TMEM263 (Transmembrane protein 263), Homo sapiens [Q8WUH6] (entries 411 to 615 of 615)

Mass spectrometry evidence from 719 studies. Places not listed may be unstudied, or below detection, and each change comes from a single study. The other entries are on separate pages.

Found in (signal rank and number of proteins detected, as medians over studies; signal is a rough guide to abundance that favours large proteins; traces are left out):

- colon cancer cells | #4100 of 6100 (1 study)
- lymphoma cell lines | #5000 of 9100 (1 study)
- MEL202 R625G-DEG cells | #4700 of 7900 (1 study)
- testis | #4000 of 5700 (1 study)
- Hep3B2.1-7 cells | #4300 of 6600 (1 study)
- RS4;11 cells | #4100 of 5800 (1 study)
- GSC456 glioblastoma stem cells | #4500 of 7000 (1 study)
- NALM-6 cells | #4800 of 8100 (1 study)
- D283 Med cells | #5300 of 9600 (1 study)
- thoracic aorta | #4500 of 6800 (1 study)
- PEO1 cells | #4300 of 6300 (1 study)
- CD4+ T cells | #4800 of 7700 (2 studies, 4600 to 5000)
- iPSC-derived neural cells | #5000 of 8300 (1 study)
- LM2 cells | #4700 of 7400 (1 study)
- retinal pigment epithelium | #4600 of 7100 (1 study)
- 1BR3-hTERT cells | #4700 of 7400 (1 study)
- synovial membrane | #4600 of 7000 (1 study)
- OECM-1 cells | #4500 of 6700 (1 study)
- KM12C cells | #4600 of 6800 (1 study)
- KBM-7 cells | #4900 of 7500 (1 study)
- fibroblasts (Homo sapiens with Human betaherpesvirus 5) | #4700 of 6900 (1 study)
- induced neurons | #5000 of 7800 (2 studies, 4100 to 5900)
- HT-1080 cells | #5100 of 8200 (3 studies, 2000 to 6000)
- foreskin fibroblasts | #4800 of 7200 (1 study)
- OCI-Ly1 cells | #5300 of 7900 (1 study)
- prefrontal cortex | #5600 of 8500 (1 study)
- NCI-H929 cells | #5700 of 8500 (1 study)
- LS1034 cells | #5500 of 7900 (1 study)
- KCNR cells | #6000 of 8700 (1 study)
- LS180 cells | #6900 of 11000 (1 study)
- kidney tubular epithelial cells | #6400 of 9200 (1 study)

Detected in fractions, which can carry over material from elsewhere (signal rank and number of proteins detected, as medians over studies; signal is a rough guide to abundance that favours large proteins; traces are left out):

- UL3 cells, acid-soluble proteins | #70 of 340 (1 study)
- HEK293 cells, polysome fractions 9-10 | #550 of 2900 (1 study)
- HEK293 cells, polysome fractions 11-20 | #630 of 2300 (1 study)
- engineered vascular tissue, ECM-enriched extract (guanidine) | #1600 of 7800 (1 study)
- fibroblasts, cytosol (Homo sapiens with Murine respirovirus) | #1500 of 5900 (1 study)
- fibroblasts, cytosol | #1500 of 6100 (1 study)
- HEK293F cells, cytoplasm | #1500 of 5700 (1 study)
- iPSC-derived cardiac fibroblast matrix, decellularized extracellular matrix | #1600 of 5700 (1 study)
- angular gyrus, sarkosyl-insoluble fraction | #2100 of 7500 (1 study)
- engineered vascular tissue, soluble extract | #2300 of 8100 (1 study)

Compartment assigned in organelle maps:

- cytosol (UniProt gives membrane) | SGBS adipocytes, SGBS preadipocytes
- dense cytosol (UniProt gives membrane) | MRC-5 cells
- endoplasmic reticulum | HEK293 cells

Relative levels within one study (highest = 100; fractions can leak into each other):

- haematopoietic and lymphoid cancer cell lines 100, kidney cancer cell lines 62, soft tissue cancer cell lines 53, prostate cancer cell lines 53, down to thyroid cancer cells 19
- HCC1569 cells 100, BT-549 cells 71, LCC2 cells 66, SK-BR-3 cells 59, down to HCC1937 cells 41
- HCC1419 cells 100, MDA-MB-157 cells 82, BT-20 cells 54, CAL-51 cells 52, down to HCC38 cells 36
- SUM185PE cells 100, MDA-MB-231 cells 79, BT-549 cells 51, HCC2157 cells 49, down to HCC1599 cells 26
- hepatic stellate cells 100, liver sinusoidal endothelial cells 44, hepatocytes 7
- foreskin fibroblasts 100, embryoid bodies 27, embryonic stem cells 15
- foreskin fibroblasts 100, embryoid bodies 33, embryonic stem cells 22
- KOPN-8 cells cell surface 100, TOM-1 cells cell surface 63, REH cells cell surface 14, SUP-B15 cells cell surface 10, down to BV-173 cells cell surface 7
- G-361 cells 100, A375 cells 83, SK-MEL-3 cells 65, RPMI-7951 cells 50, down to SK-MEL-1 cells 34
- COG-LL-355h cells 100, COG-LL-402h cells 89, 380 cells 81, MHH-CALL-4 cells 70, down to MOLT-4 cells 26
- SU.86.86 cells 100, TT cells 93, COR-L24 cells 86, KYSE-270 cells 50
- iPSC-derived endothelial cells 100, HUVEC 33, induced pluripotent stem cells 4
- fractions of trophectoderm stem cells: whole 100, extracellular vesicles 32
- SK-N-AS cells 100, Jurkat cells 97, HEK293T cells 90, CAL-33 cells 29
- RPE1 cells 100, HEK293T cells 65, U2OS cells 48, HCT116 cells 36
- PLC/PRF/5 cells 100, SNU-387 cells 93, SNU-182 cells 87, Huh7 cells 77, down to HuH-1 cells 14
- SW1990 cells 100, PANC-1 cells 87, AsPC-1 cells 86, MIA PaCa-2 cells 86, down to HPAC cells 56
- PLC/PRF/5 cells 100, SNU-387 cells 91, SNU-182 cells 87, Huh7 cells 76, down to HuH-1 cells 15
- pancreatic stellate cells 100, PANC-1 and stellate cell co-culture 62, PANC-1 cells 44
- KURAMOCHI cells 100, SK-OV-3 cells 88, ES-2 cells 79, JHOC-5 cells 71, down to NIH:OVCAR-3 cells 33

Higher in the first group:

- human 22Rv1 prostate cancer cells vs human RWPE-1 benign prostate epithelial cells | 22Rv1 prostate cancer cells vs benign RWPE-1 cells, both in MEM | quantified only in 22Rv1 (n=3)
- human A549 cells | NS1 G184R vs NS1 G184 virus (F103/M106 background) | 1.7-fold (n=6)
- human A673 Ewing sarcoma cells with doxycycline-inducible EWSR1-FLI1 shRNA | doxycycline-induced EWSR1-FLI1 knockdown vs untreated | 1.6-fold (n=3)
- primary B cells isolated from human peripheral blood and cultured | EBV infection (7 days) vs uninfected | 1.4-fold (n=3)
- primary B cells isolated from human peripheral blood and cultured | EBV infection (14 days) vs uninfected | 2.1-fold (n=3)
- primary B cells isolated from human peripheral blood and cultured | EBV infection (28 days) vs uninfected | 2.5-fold (n=3)
- surgically resected breast tissue from patients with triple-negative breast cancer | triple-negative breast tumor vs matched adjacent non-tumor tissue | 1.7-fold (n=9)
- 10-week cortical organoids differentiated from human induced pluripotent stem cells vs human induced pluripotent stem cells (UCLiOO017-A-1 line) | cortical organoids (IDMA medium) vs undifferentiated iPSCs | 2.2-fold (n=3)
- embryoid bodies differentiated from human hi12 iPSCs vs human hi12 induced pluripotent stem cells | embryoid bodies vs iPSCs | 1.6-fold (n=3)
- embryoid bodies differentiated from human H9 embryonic stem cells vs human H9 embryonic stem cells | embryoid body differentiation vs undifferentiated stem cells | 1.8-fold (n=3)
- embryoid bodies differentiated from human HS980 embryonic stem cells vs human HS980 embryonic stem cells | embryoid body differentiation vs undifferentiated stem cells | 1.5-fold (n=3)
- esophageal biopsies from humans | Barrett's esophagus vs normal esophagus | 3.2-fold (n=5)
- human HEK293T cells | chronic heat stress 39 °C for 4 days vs 37 °C, Hsp90α knockout | 1.7-fold (n=3)
- human HMC3 microglial cells | Torin2 (24 h) vs DMSO | 1.6-fold (n=3)
- human HT29 colorectal cancer cells | PHD2 and GSTP1 double knockout vs control | 2-fold (n=3)
- human Huh7.5 hepatoma cells transduced with lentivirus | dengue virus 2 infection vs mock, in empty-vector control cells | 2.1-fold (n=5)
- NP-40-soluble fraction of human IMR90 lung fibroblasts | replicative senescent vs proliferative | 1.5-fold (n=4)
- proliferative early-passage human IMR90 lung fibroblasts | DMAG-17 (3 days) vs untreated | 2-fold (n=3)
- induced hepatocytes differentiated from human iPSCs in culture vs human induced pluripotent stem cells | induced hepatocytes vs iPSCs, both control | quantified only in iHep control (n=5)
- human hiPSC-derived Ngn2-induced neurons vs human hiPSCs | Ngn2-induced neurons (18 days) vs hiPSCs | 10-fold (n=2)
- H9 human embryonic stem cells differentiating into induced neurons by NGN2 induction | day 1 vs day 0 of neuronal differentiation | 1.5-fold (n=2)
- H9 human embryonic stem cells differentiating into induced neurons by NGN2 induction | day 2 vs day 0 of neuronal differentiation | 1.4-fold (n=2)
- H9 human embryonic stem cells differentiating into induced neurons by NGN2 induction | day 4 vs day 0 of neuronal differentiation | 1.5-fold (n=2)
- H9 human embryonic stem cells differentiating into induced neurons by NGN2 induction | day 6 vs day 0 of neuronal differentiation | 1.7-fold (n=2); this study has 3 more such comparisons
- human iPSC-derived cells carrying doxycycline-inducible NGN2, cultured feeder-free | day 14 of neuronal induction vs undifferentiated iPSCs | 2-fold (n=3)
- decellularized extracellular matrix deposited by iPSC-derived cardiac fibroblasts | pro-fibrotic conditions (no bFGF, higher seeding density) vs control (bFGF) | 2-fold (n=3)
- human iPSC-derived endothelial cells vs human induced pluripotent stem cells | iPSC-derived endothelial cells (day 21) vs undifferentiated iPSCs | 24-fold (n=3)
- human induced pluripotent stem cells differentiated into keratinocytes in culture | day 17 of differentiation vs day 0 | 5.5-fold (n=5)
- human Ff-I01 iPSCs differentiated into hepatocyte-like cells in 2D culture | day 4 of differentiation vs day 0 iPSCs | 2-fold (n=2)
- human Ff-I01 iPSCs differentiated into hepatocyte-like cells in 2D culture | day 7 of differentiation vs day 0 iPSCs | 1.3-fold (n=3)
- human Ff-I01 iPSCs differentiated into hepatocyte-like cells in 2D culture | day 9 of differentiation vs day 0 iPSCs | 1.4-fold (n=3)
- human Ff-I01 iPSCs differentiated into hepatocyte-like cells in 2D culture | day 11 of differentiation vs day 0 iPSCs | 2.6-fold (n=3); this study has 3 more such comparisons
- human K562 cells with SNORD127 gene inactivated | PMA vs untreated, in SNORD127-inactivated cells | 1.8-fold (n=3)
- human K562 cells with SNORD98 gene inactivated | PMA vs untreated, in SNORD98-inactivated cells | 1.9-fold (n=4)
- human K562 cells with SNORD91A gene inactivated | PMA vs untreated, in SNORD91A-inactivated cells | 2.4-fold (n=4)
- liver tissue of hepatocellular carcinoma patients | hepatocellular carcinoma tumor vs matched adjacent non-tumor tissue | 2.5-fold (n=8)
- human LNCaP prostate cancer cells vs human RWPE-1 benign prostate epithelial cells | LNCaP prostate cancer cells vs benign RWPE-1 cells, both in MEM | quantified only in LNCaP (n=3)
- human LNCaP cells grown in charcoal-stripped serum medium | 10 nM R1881 vs ethanol vehicle | 1.6-fold (n=3)
- human MCF10A cells | TGF-β1 (10 days) vs untreated | 2.1-fold (n=2)
- human MCF-7 breast cancer cells | FGF4 (24 h) vs control | 1.6-fold (n=3)
- human MCF7 breast cancer cells | tamoxifen-resistant (TAMR) cells with 4-hydroxytamoxifen vs parental cells in normal medium | 2.1-fold (n=3)
- human MDA-MB-231 breast cancer cells | PLXNB2 siRNA knockdown vs control siRNA, both as clusters | 1.6-fold (n=3)
- human MDA-MB-231 breast cancer cells | palbociclib (7 days) vs DMSO, in serum-containing medium | 1.4-fold (n=2)
- human MDA-MB-231 breast cancer cells | palbociclib (7 days) vs DMSO, serum-free medium for the last 24 h | 1.3-fold (n=3)
- human MDA-MB-231 breast cancer cells vs human MCF-10A breast epithelial cells | MDA-MB-231 triple-negative breast cancer cells vs non-tumorigenic MCF-10A cells | 10-fold (n=9)
- human MO3.13 oligodendroglial cell line | PMA (96 h) vs untreated | 1.7-fold (n=3)
- primary human myotubes differentiated in culture from skeletal muscle myoblasts in serum-free medium | IGF1 supplementation vs none, day 5 of differentiation | 3.8-fold (n=4)
- primary human myotubes differentiated in culture from skeletal muscle myoblasts in serum-free medium | IGF1 supplementation vs none, day 7 of differentiation | 2.1-fold (n=4)
- primary human myotubes differentiated in culture from skeletal muscle myoblasts in serum-free medium | IGF1 supplementation vs none, day 8 of differentiation | 6.4-fold (n=4)
- primary human myotubes differentiated in culture from skeletal muscle myoblasts in serum-free medium | IGF1 supplementation vs none, day 9 of differentiation | 3.5-fold (n=4)
- hSYN1::dTomato-positive cells FACS-sorted from telencephalic organoids grown from human H9 dual reporter stem cells | day 120 vs day 40 in hSYN1::dTomato+ neurons | 1.3-fold (n=3)
- human pancreatic ductal adenocarcinoma cells | JWJ-01-306 (5 days) vs DMSO | 2-fold (n=3)
- pancreatic cells differentiated in vitro from human embryonic stem cell line HUES8 | day 59 duct-like organoids vs day 13 pancreatic progenitors | 2.4-fold (n=3)
- human PC3 prostate cancer cells vs human RWPE-1 benign prostate epithelial cells | PC3 prostate cancer cells vs benign RWPE-1 cells, both in MEM | quantified only in PC3 (n=3)
- human ReNcell neural stem cells differentiated into neurons | day 8 vs day 0 of neuronal induction, 3D culture | 1.3-fold (n=2)
- primary human retinal endothelial cells | miR-143 mimic vs scrambled control miRNA | 1.8-fold (n=4)
- in vitro differentiated human SGBS adipocytes | 10 µM TBBPA vs DMSO (8 days) | 1.5-fold (n=4)
- human pluripotent stem cells differentiating into cerebral organoids | 8 days vs 0 min of differentiation | 1.4-fold (n=4)
- small extracellular vesicles from human triple-negative breast cancer cells | chloroquine vs untreated, both in MAP1LC3B knockout | 1.6-fold (n=2)
- human naive pluripotent stem cells differentiated in 2D culture toward trophectoderm | 2% DMSO vs N2B27 medium without DMSO | 1.9-fold
- human U1 promonocytic cells latently infected with HIV-1 | DON vs untreated | 1.3-fold (n=3)
- human U1 promonocytic cells latently infected with HIV-1 | DON plus prostratin vs untreated | 1.3-fold (n=3)

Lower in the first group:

- primary B cells isolated from human peripheral blood and cultured | EBV infection (2 days) vs uninfected | 1.4-fold (n=3)
- human CD4+ T cells infected in vitro with wild-type HIV-1 | tazemetostat vs DMSO, wild-type HIV-1 infection | 1.6-fold (n=6)
- adipocytes differentiated in culture from stromal vascular fraction cells of human subcutaneous adipose tissue | rosiglitazone vs solvent control | 1.6-fold (n=7)
- microdissected parenchymal regions of pancreas from pancreatic ductal adenocarcinoma patients | neoplastic parenchyma vs histologically healthy acinar parenchyma | 3.2-fold (n=9)
- human HCT116 colorectal cancer cells | BRG1 knockout after 8 months vs early time point | 1.5-fold (n=2)
- human HCT116 cells | indisulam (24 h) vs DMSO | 1.7-fold (n=6)
- mitochondria isolated from human HEK293 cells | GTPBP8 knockout vs wild type | 2.2-fold (n=3)
- human HEK293 cells | BI03058451 (1 µM, 24 h) vs DMSO | 1.3-fold (n=3)
- human HEK293 cells | cycloheximide (100 µg/ml, 24 h) vs DMSO | 1.3-fold (n=3)
- human HEK293 cells | CC-885 (1 µM, 24 h) vs DMSO | 1.4-fold (n=3)
- human HEK293T cells | ATP5PD knockout vs wild type | 1.7-fold (n=3)
- human HEK293T cells | MG132 vs DMSO in complete medium | 1.8-fold (n=4)
- human Huh7 hepatoma cells | MERS-CoV infection (24 h) vs mock | 1.4-fold (n=3)
- human Huh7 hepatoma cells | SARS-CoV infection (24 h) vs mock | 2.1-fold (n=3)
- day-12 induced neurons derived from human H9 embryonic stem cells | ATG12 knockout vs wild type | 1.3-fold (n=3)
- human iPSC-derived cells carrying doxycycline-inducible NGN2, cultured feeder-free | day 7 of neuronal induction vs undifferentiated iPSCs | 1.8-fold (n=3)
- human induced pluripotent stem cells 201B7 vs human dermal fibroblasts HDF1388 in culture | iPSC 201B7 vs parental dermal fibroblasts | 12-fold (n=3)
- human NGN3-inducible iPSC-derived neurons (NGN3m line) differentiated in culture | day 5 vs day 3 of doxycycline-induced NGN3 differentiation | 1.8-fold (n=3)
- human MCF7 breast cancer cells | long-term estrogen-deprived (LTED) vs parental, both serum-starved and unstimulated | 2.3-fold (n=3)
- human MDA-MB-231 triple-negative breast cancer cells | cisplatin-resistant vs cisplatin-sensitive | 1.5-fold (n=3)
- human MDA-MB-231 triple-negative breast cancer cells | TR-57 (150 nM, 48 h) vs DMSO vehicle | 3.2-fold (n=11)
- formalin-fixed paraffin-embedded pancreas tissue from people | pancreatic ductal adenocarcinoma vs normal | 1.6-fold (n=9)
- human PaTu-8902 pancreatic cancer cells | 500 nM brequinar (7 days) vs DMSO | 1.6-fold (n=3)
- human PaTu-8902 pancreatic cancer cells | 5 uM brequinar (7 days) vs DMSO | 1.4-fold (n=3)
- human SH-SY5Y neuroblastoma cells | differentiated vs undifferentiated, wild type | 1.5-fold (n=3)
- human SH-SY5Y neuroblastoma cells | FT671 vs DMSO, undifferentiated | 2.3-fold (n=3)
- PMA-differentiated human THP-1 macrophages vs human THP-1 cells | PMA-differentiated M0 macrophages vs undifferentiated THP-1 monocytes | 1.7-fold (n=3)
- human U-2 OS osteosarcoma cells | CPSF6 knockdown vs non-silencing control, both at 37 °C | 1.9-fold (n=4)
- human U-2 OS osteosarcoma cells | CPSF6 knockdown vs non-silencing control, both at 32 °C | 1.6-fold (n=4)
- human U-2 OS osteosarcoma cells | CPSF6 knockdown vs non-silencing control, both at 39 °C | 1.9-fold (n=4)
- primary human umbilical vein endothelial cells (HUVEC) | 1 mM glyoxal (48 h) vs untreated | 1.8-fold (n=4)
- human UM-Chor1 chordoma cells expressing Cas9 | TBXT-inhibiting DARPin D4 vs control DARPin E3_5, both with non-targeting sgRNA | 1.6-fold (n=3)
- tissue-engineered human veins | reconditioning with whole blood vs decellularized | 2.4-fold (n=15)
- human WPMY-1 prostate stromal cells | miR-141 overexpression vs scrambled control | 1.5-fold (n=3)

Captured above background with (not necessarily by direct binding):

- anti-FLAG pull-downs from human A549 cells | FLAG-Usp25 pull-down vs FLAG tag alone, mock infected | 2-fold (n=3)
- anti-FLAG pull-downs from human A549 cells | FLAG-Usp25 pull-down vs FLAG tag alone, both infected with influenza A H1N1pdm virus | 2.2-fold (n=3)
- PhastID proximity-labeling streptavidin pull-downs from human A549 cells | KRAS G12D PhastID pull-down vs no-bait control | 3-fold (n=3)
- PhastID proximity-labeling streptavidin pull-downs from human A549 cells | KRAS G12V PhastID pull-down vs no-bait control | 3.6-fold (n=3)
- co-immunoprecipitates from transfected human cells | IL-12alpha co-IP vs empty vector, both UV-irradiated | 4.3-fold (n=3)
- co-immunoprecipitates from transfected human cells | IL-23alpha co-IP vs empty vector, both UV-irradiated | 2-fold (n=3)
- streptavidin pull-downs of BioID-labelled proteins from human Flp-In T-REx 293 cells | UXT BioID vs EGFP BioID, with FBS | 3.2-fold (n=3)
- streptavidin pull-downs of BioID-labelled proteins from human Flp-In T-REx 293 cells | UXT BioID vs EGFP BioID, starvation | 2-fold (n=3)
- anti-FLAG pull-downs from human Flp-In T-REx HEK293 cells inducibly expressing V5-FLAG-tagged GCase or empty vector | wild-type GCase pull-down vs empty vector control | 7.4-fold (n=2)
- anti-FLAG pull-downs from human Flp-In T-REx HEK293 cells inducibly expressing V5-FLAG-tagged GCase or empty vector | E326K GCase pull-down vs empty vector control | 7.9-fold (n=2)
- anti-FLAG pull-downs from human Flp-In T-REx HEK293 cells inducibly expressing V5-FLAG-tagged GCase or empty vector | L444P GCase pull-down vs empty vector control | 6-fold (n=2)
- APEX2 proximity-labelling streptavidin pull-downs from human HEK293 Flp-In T-REx cells | APEX2-ULK1 vs APEX2 alone, both with non-targeting siRNA | 3.5-fold (n=3)
- APEX2 proximity-labelling streptavidin pull-downs from human HEK293 Flp-In T-REx cells | APEX2-ULK1 vs APEX2 alone, both with FIP200 siRNA | 6-fold (n=3)
- Strep affinity pull-downs from human HEK293T cells | TwinStrep-AMPK alpha1 pull-down vs vector control pull-down | 3.8-fold (n=3)
- anti-GFP pull-downs from human HEK293T cells transiently expressing GFP-fusion proteins | GFP-TRIB3 pull-down vs GFP alone | 33-fold (n=3)
- anti-GFP pull-downs from human HEK293T cells transiently expressing GFP-fusion proteins | GFP-TRIB3 N-terminal deletion pull-down vs GFP alone | 43-fold (n=3)
- anti-GFP pull-downs from human HEK293T cells transiently expressing GFP-fusion proteins | GFP-TRIB3 C-terminal deletion pull-down vs GFP alone | 43-fold (n=3)
- streptavidin pull-downs of biotinylated proteins from live human HEK293T cells expressing APEX2 constructs | APEX2-lamin A fusion vs free APEX2 | 2.3-fold (n=4)
- streptavidin pull-downs from human hTERT RPE-1 cells after biotin labelling | OPTN-BirA* pull-down vs BirA* alone | 3.5-fold (n=2)
- streptavidin pull-downs from human hTERT RPE-1 cells after biotin labelling | OPTN E50K-BirA* pull-down vs BirA* alone | 3.6-fold (n=2)
- anti-FLAG pull-downs from human MDA-MB-231 cells | Flag-UBL3 pull-down vs Flag empty vector | quantified only in Flag-UBL3 (n=3)
- streptavidin pull-downs of biotinylated proteins from human MRC-5/hTERT lung fibroblasts expressing TurboID fusions | IFNAR1-TurboID vs Lyn11-GFP-TurboID, both with IFN-α2 for 60 min | 3.6-fold (n=3)
- APEX2 proximity-labelling streptavidin pull-downs from human U2OS Flp-In T-REx cells expressing mitochondria-anchored FRB-FIS1 | APEX2-ULK1 wild type vs APEX2 alone, both tethered to mitochondria | 4.7-fold (n=3)

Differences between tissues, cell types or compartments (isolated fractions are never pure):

- Homo sapiens A549 cells | late vs early endosomes, infected without amphotericin B | 1.9-fold higher (n=3)
- Homo sapiens | cancer-associated fibroblasts vs cancer cell lines | 5.1-fold higher (n=3)
- Homo sapiens CD4+ T cells | membrane/organelle fraction vs cytosol, resting cells | 2.2-fold higher (n=3)
- Homo sapiens | cultured fibroblasts vs cultured keratinocytes | 8.7-fold higher (n=5)
- Homo sapiens | foreskin fibroblasts vs H9 embryonic stem cells | 6.9-fold higher (n=3)
- Homo sapiens | foreskin fibroblasts vs HS980 embryonic stem cells | 4.5-fold higher (n=3)
- Homo sapiens | hepatic stellate cells vs hepatocytes | 16-fold higher (n=3)
- Homo sapiens | HepG2 cells vs PH5CH hepatocytes | 3-fold higher (n=3)
- Homo sapiens | HLE cells vs PH5CH hepatocytes | 2.6-fold higher (n=3)
- Homo sapiens | HUVECs vs iPSCs | 7.8-fold higher (n=3)
- Homo sapiens | hiPS cells vs HEK293 cells, both carrying inducible KRAB-dCas9 | 7.1-fold lower (n=3)
- Homo sapiens | KURAMOCHI vs NIHOVCAR3 cells | 3-fold higher (n=6)
- Homo sapiens | KURAMOCHI vs CAOV3 cells | 2.5-fold higher (n=6)
- Homo sapiens | hSYN1::dTomato+ neurons vs SOX2::EGFP+ progenitors at day 40 | 1.4-fold lower (n=3)
- Homo sapiens | hSYN1::dTomato+ neurons vs SOX2::EGFP+ progenitors at day 60 | 1.5-fold lower (n=3)
- Homo sapiens | hSYN1::dTomato+ neurons vs SOX2::EGFP+ progenitors at day 90 | 1.5-fold lower (n=3)
- Homo sapiens | subacromial bursa vs supraspinatus tendon | 1.6-fold lower (n=7)
- Homo sapiens trophectoderm stem cells | extracellular vesicles vs whole cell lysate | 2.9-fold lower (n=6)

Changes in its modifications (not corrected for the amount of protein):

- S77 phosphorylation (Q8WUH6): human BL-2 Burkitt lymphoma cells | 30 min anti-IgM stimulation vs unstimulated, both with DMSO solvent | 1.5-fold higher (n=2)
- S77 phosphorylation (Q8WUH6): human cardiac myocytes (HCM) in culture | 10% serum (10 min) vs untreated | 4.3-fold higher (n=4)
- S77 phosphorylation (Q8WUH6): human D425 medulloblastoma cells | Prostetin (250 nM, 1 h) vs DMSO, both stimulated with bFGF | 1.6-fold lower (n=3)
- S77 phosphorylation (Q8WUH6): human ML-1 cells | 10% serum (10 min) vs untreated | 190-fold higher (n=4)